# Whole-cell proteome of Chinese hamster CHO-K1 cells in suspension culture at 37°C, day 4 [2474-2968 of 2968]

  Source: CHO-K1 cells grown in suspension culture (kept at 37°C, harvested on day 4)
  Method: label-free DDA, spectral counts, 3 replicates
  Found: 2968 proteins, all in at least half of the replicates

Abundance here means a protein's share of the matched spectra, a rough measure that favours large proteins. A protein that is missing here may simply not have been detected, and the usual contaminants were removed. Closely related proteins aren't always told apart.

symbol,protein name,amount (ppm)
I79_000691,Midasin,73
Brap,BRCA1-associated protein,73
Zwilch,Protein zwilch-like,73
Abitram,UPF0436 protein C9orf6-like,73
I79_001212,Serine/threonine-protein kinase TAO3,73
Lsm6,U6 snRNA-associated Sm-like protein LSm6,73
Cav1,Caveolin,73
I79_004313,Vacuolar protein sorting-associated protein 33A,73
I79_007232,Quinone oxidoreductase-like protein 2,73
Ndufb4,NADH dehydrogenase [ubiquinone] 1 beta subcomplex subunit 4,73
Anapc7,Anaphase-promoting complex subunit 7,73
I79_013672,Dynactin subunit 4,73
I79_000090,Lysophospholipase-like protein 1,73
Tut1,Speckle targeted PIP5K1A-regulated poly(A) polymerase-like protein,73
I79_017303,Isochorismatase domain-containing protein 1,73
I79_015935,SWI/SNF-related matrix-associated actin-dependent regulator of chromatin subfamily B member 1,73
I79_015512,Atrial natriuretic peptide-converting enzyme,73
I79_014493,Putative E3 ubiquitin-protein ligase UBR7,73
Tpk1,Thiamine pyrophosphokinase,73
Atp6v1f,V-type proton ATPase subunit F,73
I79_016924,Coiled-coil domain-containing protein 6,73
I79_014768,Pleckstrin-likey domain-containing family O member 2,73
I79_013106,3-keto-steroid reductase,73
Atf2,Cyclic AMP-dependent transcription factor ATF-2,73
Lcmt1,Leucine carboxyl methyltransferase 1,73
I79_024263,PDZ and LIM domain protein 5,73
I79_001736,Phosphoribosyl pyrophosphate synthetase-associated protein 2,73
I79_008136,ATP-dependent RNA helicase DDX51,73
Gtf2e2,Transcription initiation factor IIE subunit beta,73
Nagk,N-acetyl-D-glucosamine kinase,73
I79_010386,Selenocysteine-specific elongation factor,73
Nqo1,NAD(P)H dehydrogenase [quinone] 1,73
Ttc33,Tetratricopeptide repeat protein 33,73
Rbbp9,Putative hydrolase RBBP9,73
I79_008733,Succinate-semialdehyde dehydrogenase,73
Psmb9,Proteasome subunit beta,73
I79_020492,Protein LZIC,73
Ppil2,Peptidyl-prolyl cis-trans isomerase-like 2,73
I79_013757,Zinc finger protein 326,73
Cwc27,Peptidyl-prolyl cis-trans isomerase SDCCAG10,73
I79_011633,Replication factor C subunit 2,71
I79_018445,F-box-like/WD repeat-containing protein TBL1XR1,71
Psmf1,Proteasome inhibitor PI31 subunit,71
I79_000575,Renin receptor,71
I79_019629,Carboxylic ester hydrolase,71
I79_017059,Bystin,71
Gyg1,Glycogenin-1,71
I79_001634,Golgin subfamily A member 4,71
Trmt61a,tRNA (adenine(58)-N(1))-methyltransferase catalytic subunit TRMT61A,71
I79_005066,Transcriptional repressor p66 alpha,71
I79_007261,NADPH--cytochrome P450 reductase,71
I79_016282,DNA repair protein XRCC1,71
Sra1,Steroid receptor RNA activator 1,71
I79_022042,Arf-GAP domain and FG repeats-containing protein 1,71
I79_006794,Protein kinase C-binding protein 1,70
I79_021201,Exocyst complex component 5,70
I79_019476,ribose-5-phosphate isomerase,64
Rragb,Ras-related GTP-binding protein Rragb,64
Chek2,Serine/threonine-protein kinase Chk2,64
Ptcd1,Pentatricopeptide repeat-containing protein 1,64
Dpf2,Zinc finger protein ubi-d4,62
Crkl,Crk-like protein,62
I79_007433,Glycogen synthase kinase-3 beta,62
Asf1b,Anti-silencing function 1B histone chaperone,62
Alad,Delta-aminolevulinic acid dehydratase,62
I79_012495,COMM domain-containing protein 10,61
Pdcl,Phosducin-like,61
I79_012669,Symplekin,61
I79_025823,Golgi SNAP receptor complex member 2,61
Erlin2,Erlin-2,61
Ndufc2,NADH dehydrogenase [ubiquinone] 1 subunit C2,61
Aagab,Alpha-and gamma-adaptin-binding protein p34,61
I79_013567,"Phosphatidylinositol 3,4,5-trisphosphate-dependent Rac exchanger 2 protein",61
I79_023202,Endothelial differentiation-related factor 1,61
I79_012043,DNA polymerase zeta catalytic subunit,61
H671_5g15186,Acidic leucine-rich nuclear phosphoprotein 32 family member,61
I79_005321,Cysteine protease,61
Fahd1,Fumarylacetoacetate hydrolase domain-containing protein 1,61
Pam16,Mitochondrial import inner membrane translocase subunit Tim16,61
Lamtor4,UPF0539 protein C7orf59-like,61
I79_020002,60S ribosomal protein L19,61
I79_006216,WD repeat-containing protein 44,61
I79_022583,60S ribosomal protein L7,61
H671_7g18211,Integrator complex subunit 2,61
Ndufa9,"NADH dehydrogenase [ubiquinone] 1 alpha subcomplex subunit 9, mitochondrial",61
Ndc80,Kinetochore protein NDC80-like,61
Ndufs7,NADH dehydrogenase [ubiquinone] iron-sulfur protein 7,61
I79_011074,Cullin-4A,61
I79_004461,Beta-galactosidase,61
Med27,Mediator of RNA polymerase II transcription subunit 27,61
I79_010621,Glutamate--cysteine ligase catalytic subunit,61
I79_020618,Transcriptional repressor NF-X1,61
I79_023360,BTB/POZ domain-containing protein KCTD17,61
H671_3g8530,SH3 and PX domain-containing protein 2A,61
I79_004311,"Diablo-like, mitochondrial",61
I79_024724,"Alpha-1,4 glucan phosphorylase",61
I79_012806,"Glyceraldehyde-3-phosphate dehydrogenase, testis-specific",61
I79_024842,Kinesin-like protein KIF21A,61
Ascc2,Activating signal cointegrator 1 complex subunit 2,61
I79_016822,Ribosomal RNA-processing protein 7-like A,61
Nif3l1,NIF3-like protein 1,61
Pigs,GPI transamidase component PIG-S,61
Hras,small monomeric GTPase,61
I79_005718,Cell division cycle 2-related protein kinase 7,60
I79_025521,Dual specificity mitogen-activated protein kinase kinase 1,60
I79_007556,NudC domain-containing protein 1,59
Tdp1,Tyrosyl-DNA phosphodiesterase 1,59
I79_000996,Tetratricopeptide repeat protein 4,59
GLAST,Amino acid transporter,59
Trappc3,Trafficking protein particle complex subunit,59
Aspscr1,Tether containing UBX domain for GLUT4,59
Slc38a10,Putative sodium-coupled neutral amino acid transporter 10,59
I79_002267,RNA-binding protein 34,59
I79_005296,Glypican-1,59
I79_005804,Enhanced at puberty protein 1,59
I79_006071,PH and SEC7 domain-containing protein 3,59
Rprd1b,Regulation of nuclear pre-mRNA domain-containing protein 1B,59
Emg1,18S rRNA (pseudouridine(1248)-N1)-methyltransferase,59
I79_005254,WW domain-binding protein 11,59
Kif20b,Kinesin-like protein KIF20B,59
I79_002799,Mitochondrial 2-oxoglutarate/malate carrier protein,59
I79_002899,Formin-binding protein 4,59
Bag4,BAG family molecular chaperone regulator 4,59
I79_000646,Leishmanolysin-like peptidase,59
Vamp4,Vesicle-associated membrane protein 4,59
Ivns1abp,Influenza virus NS1A binding protein,59
I79_003936,GRAM domain-containing protein 3,59
I79_006633,RNA-binding protein 5,59
I79_013713,"28S ribosomal protein L42, mitochondrial",59
I79_010461,Guanine nucleotide-binding protein G(O) subunit alpha,59
I79_014788,Syntaxin-binding protein 1,59
Fkbp14,Peptidylprolyl isomerase,59
Dynlt3,Dynein light chain Tctex-type 3,59
Rpl35,60S ribosomal protein L35,59
I79_017574,Caspase-12,59
I79_018182,Lysine-specific demethylase 2A,59
Tprkb,TP53RK-binding protein,59
H671_4g11597,Cyclin-dependent kinase 2-associated protein 1,59
GATC,"Glutamyl-tRNA(Gln) amidotransferase subunit C, mitochondrial",59
I79_020502,Ubiquitin conjugation factor E4 B,59
I79_021012,Dynamin-1,59
I79_021813,Signal-induced proliferation-associated protein 1,59
I79_023548,Centrin-2,59
Mfn2,Mitofusin-2,59
I79_023810,DENN domain-containing protein 4C,59
I79_023818,Dedicator of cytokinesis protein 8,59
I79_023919,Nucleotide-binding protein-like,59
I79_024137,Pre-mRNA-splicing factor 38B,59
I79_024409,Rho GTPase-activating protein 29,59
I79_024485,THO complex subunit 2,59
I79_025179,Diphthine synthase,59
LOC100750844,3-hydroxybutyrate dehydrogenase type 2,59
I79_026115,Vesicle-fusing ATPase,59
COX2,Cytochrome c oxidase subunit 2,59
I79_014926,Phospholysine phosphohistidine inorganic pyrophosphate phosphatase,59
Hikeshi,Protein Hikeshi,59
I79_014732,HEAT repeat-containing protein 5B,59
I79_011702,DnaJ-like subfamily C member 7,59
Commd1,COMM domain-containing protein 1,59
I79_008774,"Type II inositol-1,4,5-trisphosphate 5-phosphatase",59
Clk3,Dual specificity protein kinase CLK3,59
I79_009465,Gem-associated protein 5,59
Lamtor2,"Late endosomal/lysosomal adaptor, MAPK and MTOR activator 2 Lamtor2",59
I79_009921,Exocyst complex component 4,59
I79_009990,Pirin,59
Setd3,SET domain-containing protein 3,59
I79_010802,Suppressor of IKK-epsilon protein A,59
Tfip11,Tuftelin-interacting protein 11,59
I79_011599,Coiled-coil domain-containing protein 43,59
Gpatch8,G patch domain-containing protein 8,59
Coasy,Bifunctional coenzyme A synthase,59
Pld3,Phospholipase D3,59
I79_013821,Guanine nucleotide-binding protein subunit alpha-11,59
Gtf2h4,General transcription factor IIH subunit 4,59
I79_012995,Programmed cell death protein 10,59
Thoc5,THO complex subunit 5-like,59
Znf106,Zinc finger protein 106,59
I79_021242,60S ribosomal protein L10,59
I79_002217,Negative elongation factor D,59
I79_012168,Fragile X mental retardation 1 protein,59
I79_003861,CLIP-associating protein 1,59
I79_012687,Importin-8,59
Preb,Prolactin regulatory element-binding protein,59
Slc7a1,High affinity cationic amino acid transporter 1,59
I79_000810,Nucleolar pre-ribosomal-associated protein 1,59
Mcrip1,Mapk-regulated corepressor-interacting protein 1,59
I79_002794,Misshapen-like kinase 1,59
ND4,NADH-ubiquinone oxidoreductase chain 4,59
I79_002347,Fanconi anemia group D2 protein-like,59
I79_017632,GTP-binding protein 1,59
I79_025443,Actin-related protein 2,59
I79_021510,Protein C16orf88-like,59
Pclaf,PCNA-associated factor,59
I79_024257,UPF0518 protein FAM160B1,59
Pla2g15,Group XV phospholipase A2,59
Ranbp10,Ran-binding protein 10,59
Gtse1,G2 and S phase-expressed protein 1,59
Echdc1,Enoyl-CoA hydratase domain-containing protein 1,59
I79_012180,PHD finger protein 3,59
I79_020974,Serine protease HTRA1,59
Bccip,BRCA2 and CDKN1A-interacting protein,59
I79_003102,Zinc phosphodiesterase ELAC protein 2,59
Mzt2b,Protein FAM128,59
I79_013978,HAUS augmin-like complex subunit 7,59
Zcchc8,Zinc finger CCHC domain-containing protein 8,59
I79_020105,Vacuolar protein sorting-associated protein 11 homolog,59
Fundc2,FUN14 domain-containing protein 2,59
I79_019737,MACRO domain-containing protein 1,59
Rnaseh2c,Ribonuclease H2 subunit C,59
I79_010881,Ubiquitin-conjugating enzyme E2 Z,59
I79_019534,Cutaneous T-cell lymphoma-associated antigen 5-like,59
I79_009422,Acylphosphatase,59
I79_007038,OTU domain-containing protein 4,59
I79_007552,Tetratricopeptide repeat protein 35,59
I79_007983,Protein misato-like 1,59
I79_008318,Coiled-coil domain-containing protein 47,59
Acot13,Acyl-coenzyme A thioesterase 13,59
I79_008904,Glomulin,59
Ess2,Ess-2 splicing factor,59
I79_006680,Palmitoyltransferase,59
Zfand6,AN1-type zinc finger protein 6,59
Parp3,Poly [ADP-ribose] polymerase,59
I79_009425,Serine/threonine-protein kinase Nek9,59
I79_006440,"Electron transfer flavoprotein-ubiquinone oxidoreductase, mitochondrial",59
Vps37c,Vacuolar protein sorting 37C,59
I79_024191,PITSLRE serine/threonine-protein kinase CDC2L1,59
Cript,Cysteine-rich PDZ-binding protein,59
I79_010531,Zinc finger RNA-binding protein,59
Bcap29,B-cell receptor-associated protein 29,59
I79_013436,Syntaxin-17,59
I79_015381,Protein scribble-like,59
I79_016049,Serine palmitoyltransferase 1,59
Ndufa6,NADH dehydrogenase [ubiquinone] 1 alpha subcomplex subunit 6,59
I79_017951,Platelet-activating factor acetylhydrolase,59
Grk2,G protein-coupled receptor kinase,59
I79_018191,45 kDa calcium-binding protein,59
I79_003250,Phosphoinositide 3-kinase regulatory subunit 4,59
I79_003604,Tyrosine-protein phosphatase non-receptor type 9,59
Ints5,Integrator complex subunit 5,59
I79_018283,Mps one binder kinase activator-like 1B,59
I79_018324,Inositol-1-monophosphatase,59
I79_004438,Digestive organ expansion factor-like,59
I79_015895,Sorbin and SH3 domain-containing protein 1,59
I79_019297,Proline-rich AKT1 substrate 1 AKT1S1,59
I79_018963,7SK snRNA methylphosphate capping enzyme,59
H671_4g13275,Mevalonate kinase,58
Wac,WW domain-containing adapter protein with coiled-coil,58
Men1,Menin,58
I79_014646,60 kDa SS-A/Ro ribonucleoprotein,58
I79_017601,Dr1-associated corepressor,58
I79_008689,Histone H2A,57
Vps50,Coiled-coil domain-containing protein 132,57
I79_007495,E3 ubiquitin-protein ligase,57
I79_024113,Transforming growth factor beta-1-induced transcript 1 protein,57
I79_015161,Torsin-3A,57
I79_013431,Testis-expressed sequence 10 protein,57
I79_003425,Phosphatidylinositol 4-kinase type 2-alpha,57
I79_005311,Protein phosphatase 1 regulatory subunit 7,57
Dcaf7,WD repeat-containing protein 68,57
I79_006257,Protein CIP2A,57
I79_009810,"Citrate lyase subunit beta-like protein, mitochondrial",57
Vipas39,Spermatogenesis-defective protein 39 homolog,57
I79_024231,"Lipoamide acyltransferase component of branched-chain alpha-keto acid dehydrogenase complex, mitochondrial",57
I79_002526,Intersectin-2,57
I79_008539,Magnesium-dependent phosphatase 1,57
I79_010838,ribose-5-phosphate isomerase,57
Vps53,Vacuolar protein sorting-associated protein 53-like,57
I79_018113,Nidogen-1,57
Gorab,RAB6-interacting golgin,57
I79_016018,Transformation/transcription domain-associated protein,57
I79_015032,Stathmin,57
I79_005216,"3-oxoacyl-[acyl-carrier-protein] synthase, mitochondrial",57
Gigyf2,PERQ amino acid-rich with GYF domain-containing protein 2,57
I79_015180,Signal transducer and activator of transcription,57
Uaca,Uveal autoantigen with coiled-coil domains and ankyrin repeats,57
I79_013033,60S ribosome subunit biogenesis protein NIP7-like,57
I79_020617,Charged multivesicular body protein 5,56
I79_020326,Surfeit locus protein 4,56
Acox3,Acyl-coenzyme A oxidase,56
I79_014549,STE20/SPS1-related proline-alanine-rich protein kinase,56
Nab2,NGFI-A-binding protein 2,56
I79_005039,Receptor-type tyrosine-protein phosphatase alpha,56
I79_010759,NAD-dependent deacetylase sirtuin-2,47
Polr3b,DNA-directed RNA polymerase subunit beta,47
I79_008968,Putative transcription factor PML,47
I79_015248,G-protein coupled receptor 143,47
LOC100763181,SAM and SH3 domain-containing protein 1,47
I79_006202,UPF0428 protein CXorf56-like,47
Nrm,Nurim,47
Nacc1,Nucleus accumbens-associated protein 1,47
I79_023268,Disintegrin and metalloproteinase domain-containing protein 17,47
I79_019527,Protein prune homolog 2,47
Pcbp3,Poly(RC)-binding protein 3,45
I79_020334,Surfeit locus protein 6,45
Naxd,ATP-dependent (S)-NAD(P)H-hydrate dehydratase,45
I79_015908,Protein TSSC4,45
I79_015701,CTP synthase 2,45
I79_012121,Cytospin-A,45
I79_011909,DNA-directed RNA polymerase I subunit RPA49,45
I79_011573,MAGUK p55 subfamily member 3,45
Nek1,Serine/threonine-protein kinase Nek1,45
I79_004289,Anaphase-promoting complex subunit 5,45
Cttnbp2nl,CTTNBP2 N-terminal like,45
Dnajc16,DnaJ-like subfamily C member 16,45
I79_023508,PHD finger-like domain-containing protein 5A,45
Slc6a6,Transporter,45
I79_018108,Tubulin-specific chaperone E,45
I79_018102,Complement component C1q receptor,45
I79_018096,Transforming acidic coiled-coil-containing protein 2,45
I79_008747,Pre-mRNA-splicing factor SLU7,45
Htatip2,Protein HTATIP2,45
I79_008975,Neuroplastin,45
I79_017657,Sulfatase-modifying factor 2,45
I79_008999,Glucosamine-6-phosphate isomerase,45
I79_009089,Tyrosine-protein phosphatase non-receptor type 1,45
Antxr2,Anthrax toxin receptor,45
Ube2e3,Ubiquitin-conjugating enzyme E2 E3,45
I79_016641,Apoptosis regulator BAX,45
Arl6ip5,PRA1 family protein,45
I79_016328,Serine/threonine-protein phosphatase 4 regulatory subunit 1,45
I79_006939,Anoctamin,45
Dnajc17,DnaJ-like subfamily C member 17,45
I79_016102,Mitochondrial import inner membrane translocase subunit Tim13,45
Ndufab1,Acyl carrier protein,45
I79_016036,Sepiapterin reductase,45
Tmf1,TATA element modulatory factor,45
Jak1,Tyrosine-protein kinase,45
Cops7b,COP9 signalosome complex subunit 7b,45
Slc25a17,Peroxisomal membrane protein PMP34,45
I79_015876,Nuclear factor NF-kappa-B p100 subunit,45
Rhob,Rho-related GTP-binding protein RhoB,45
Gpx8,Glutathione peroxidase,45
I79_000133,Myosin-Va,45
Hmox1,Heme oxygenase,45
H671_1g1616,Protein NEDD1,45
I79_020426,Heterogeneous nuclear ribonucleoprotein U-like protein 1,45
Smndc1,Survival of motor neuron-related-splicing factor 30,45
Luc7l,Putative RNA-binding protein Luc7-like 1,45
Slc30a7,Zinc transporter 7,45
I79_020025,RanBP-type and C3HC4-type zinc finger-containing protein 1,45
I79_019923,N-acetylglucosamine-6-sulfatase,45
Mrpl14,"39S ribosomal protein L14, mitochondrial",45
I79_023025,N-acetylgalactosamine kinase,45
H671_1g2680,Sorting nexin-7,45
Ppcs,Phosphopantothenate--cysteine ligase,45
I79_009303,60S ribosomal protein L4,45
Chrac1,Chromatin accessibility complex protein 1,45
I79_019275,Protein transport protein sec16,45
Dcaf11,WD repeat-containing protein 23,45
Pum2,Pumilio-like 2,45
I79_022539,CWF19-like protein 2,45
I79_022876,ADP-ribosylation factor-binding protein GGA2,45
I79_023013,EH domain-binding protein 1-like protein 1,45
H671_1g1639,Ras-related protein Rab-8A,45
I79_006735,Zinc finger CCCH domain-containing protein 13,45
I79_009637,Dolichyl-phosphate beta-glucosyltransferase,45
I79_012570,Sequestosome-1,45
I79_013493,Serine/threonine-protein phosphatase 6 regulatory ankyrin repeat subunit C,45
I79_013522,Tetraspanin,45
I79_005862,Uncharacterized protein C19orf52-like,45
Dctn6,Dynactin subunit 6,45
Wfs1,Wolframin,45
Fadd,FAS-associated death domain protein,45
Rap2b,Ras-related protein Rap-2,45
Atf7ip,Activating transcription factor 7-interacting protein 1,45
I79_005353,Nesprin-2,45
D2hgdh,"D-2-hydroxyglutarate dehydrogenase, mitochondrial",45
I79_002173,Zinc finger SWIM domain-containing protein KIAA0913,45
I79_011220,TFIIH basal transcription factor complex helicase XPB subunit,45
LOC100774773,Cytochrome b-c1 complex subunit 9,45
Exoc2,Exocyst complex component 2,45
Arhgap12,Rho GTPase-activating protein 12,45
Timm8b,Import inner membrane translocase subunit Tim8 B-like protein,45
Nhp2,H/ACA ribonucleoprotein complex subunit 2,45
I79_004347,Protein transport protein Sec24A,45
Faah,Fatty-acid amide hydrolase 1,45
Pter,Phosphotriesterase-related protein,45
Cstf3,Cleavage stimulation factor 77 kDa subunit,45
I79_012001,Uncharacterized protein C3orf26-like,45
Rbms1,"RNA-binding motif, single-stranded-interacting protein 1",45
I79_001595,Mammalian ependymin-related protein 1,45
I79_011143,Serine/threonine-protein kinase 38,45
Fbxo22,F-box only protein 22,45
Ccdc115,Coiled-coil domain-containing protein 115,45
I79_006643,Kinase,45
LOC100751837,Torsin-1A-interacting protein 2,45
I79_000928,"28S ribosomal protein S7, mitochondrial",45
I79_025002,Ubiquitin-associated and SH3 domain-containing protein B,45
Cd9,Tetraspanin,45
I79_010093,Salivary plasminogen activator alpha 2,45
I79_014988,UHRF1-binding protein 1-like,45
I79_025699,Succinyl-CoA ligase,45
I79_014904,Pre-rRNA-processing protein TSR1-like,45
I79_020780,Cysteine-rich protein 1,45
I79_025856,SWI/SNF-related matrix-associated actin-dependent regulator chromatin subfamily E member 1,45
I79_025978,ATP-dependent RNA helicase DHX8,45
I79_014474,Cyclic AMP-responsive element-binding protein 1,45
I79_014196,Nucleoredoxin,45
Ggct,Gamma-glutamylcyclotransferase,45
I79_014057,Amyloid beta A4 protein-binding family B member 1-interacting protein,45
GLUT-1,Glucose transporter 1,45
I79_011072,PCI domain-containing protein 2,45
I79_018536,ADP-ribosylation factor-binding protein GGA1,44
I79_020057,AP complex subunit sigma,44
I79_018424,Breast cancer anti-estrogen resistance protein 1,44
Osbpl3,Oxysterol-binding protein,44
Comtd1,Catechol O-methyltransferase domain-containing protein 1,44
Senp3,Sentrin-specific protease 3,44
I79_014752,Very-long-chain (3R)-3-hydroxyacyl-CoA dehydratase,44
I79_003051,COMM domain-containing protein 9,44
I79_011532,tRNA (guanine-N(7)-)-methyltransferase non-catalytic subunit WDR4,44
I79_023783,"39S ribosomal protein L44, mitochondrial",44
I79_000331,"28S ribosomal protein S25, mitochondrial",44
I79_016037,Rab11 family-interacting protein 5,44
Lrrc40,Leucine-rich repeat-containing protein 40,44
Mrps34,"28S ribosomal protein S34, mitochondrial",44
Ccnb2,G2/mitotic-specific cyclin-B2,44
I79_024882,Serine/threonine-protein kinase PAK 1,44
Pak3,Non-specific serine/threonine protein kinase,44
Nfib,Nuclear factor 1,44
Dimt1,rRNA adenine N(6)-methyltransferase,43
I79_011063,Serine/threonine-protein kinase 3,43
Qrich1,Glutamine-rich protein 1,43
Spryd7,SPRY domain-containing protein 7,43
I79_014657,Uncharacterized protein C7orf50-like,43
I79_006148,"2-oxoisovalerate dehydrogenase subunit beta, mitochondrial",43
Ormdl3,ORM1-like protein,43
I79_001015,Low-density lipoprotein receptor-related protein 8,43
I79_015363,Brain protein 16,43
Polb,DNA polymerase,43
Nceh1,Arylacetamide deacetylase-like 1,43
I79_011344,tRNA-dihydrouridine synthase 2-like,43
Brat1,HEAT repeat-containing protein C7orf27,43
I79_011384,E3 ubiquitin-protein ligase UBR5,43
Nol8,Nucleolar protein 8,43
Slc25a35,Solute carrier family 25 member 35,43
I79_002751,DNA-directed RNA polymerase subunit,43
I79_004894,Transducin-like enhancer protein 3,43
I79_012445,Cell division cycle 5-related protein,43
I79_012249,Coiled-coil domain-containing protein 22,43
Kansl3,KAT8 regulatory NSL complex subunit 3,43
I79_003097,Dual specificity mitogen-activated protein kinase kinase 4,43
H671_2g6371,GDP-L-fucose synthase,43
I79_025113,Sphingomyelin phosphodiesterase,43
I79_011938,"Guanine nucleotide-binding protein G(I), alpha-1 subunit",43
I79_006865,Transcription termination factor 2,43
I79_022261,Eukaryotic translation initiation factor 4E type 2,43
Sel1l,Protein sel-1-like 1,43
Bphl,Valacyclovir hydrolase,43
I79_022487,Formin-like protein 3,43
Mrpl41,"39S ribosomal protein L41, mitochondrial",43
Ncdn,Neurochondrin,43
I79_009193,DNA-directed RNA polymerase,43
I79_016067,Protein diaphanous-like 1,43
I79_011713,Signal transducer and activator of transcription,43
I79_006788,Brefeldin A-inhibited guanine nucleotide-exchange protein 2,43
I79_009372,Proteasome activator complex subunit 4,43
I79_019679,Rab proteins geranylgeranyltransferase component A 1,42
I79_012537,Protein bicaudal D-like 2,42
I79_008035,HCLS1-associated protein X-1,42
I79_020258,Dedicator of cytokinesis protein 4,42
Mrps9,"28S ribosomal protein S9, mitochondrial",42
Mlst8,Target of rapamycin complex subunit LST8,42
Rer1,Protein RER1,42
Psmg4,"Proteasome (prosome, macropain) assembly chaperone 4",42
I79_017453,RNA-binding protein 7,42
I79_016763,Junction-mediating and-regulatory protein,42
I79_006168,Serine/threonine-protein kinase RIO2,42
I79_015848,Protein kinase C and casein kinase substrate in neurons protein 2,42
Uimc1,BRCA1-A complex subunit RAP80,42
Foxp1,Forkhead box protein P1,42
I79_002787,"Proline-, glutamic acid-and leucine-rich protein 1",42
Golph3l,Golgi phosphoprotein 3-like,42
Ttc21b,Tetratricopeptide repeat protein 21B,42
I79_012178,Protein tyrosine phosphatase type IVA 1,42
I79_008152,Protein max,42
I79_009660,Methyltransferase-like protein,42
Sap30bp,SAP30-binding protein,42
I79_016033,Rho GTPase-activating protein 21,42
I79_024086,COBW domain-containing protein 1,42
Tanc1,Protein TANC1,42
Mrps10,28S ribosomal protein S10,42
I79_014545,Golgi-associated PDZ and coiled-coil motif-containing protein,42
I79_005078,Armadillo repeat-containing protein 6,42
Twsg1,Twisted gastrulation protein-like 1,42
Rab8b,Ras-related protein Rab-8B,42
I79_012127,Histidine triad nucleotide-binding protein 2,42
I79_018233,Transcription initiation factor IIB,42
I79_016520,FH1/FH2 domain-containing protein 1,42
I79_004127,Metaxin-2,42
LOC100755571,Signal transducer and activator of transcription,42
Becn1,Beclin-1,42
I79_008294,Nucleosome-remodeling factor subunit BPTF,42
Hscb,"Co-chaperone protein HscB, mitochondrial",42
Mrpl4,"39S ribosomal protein L4, mitochondrial",42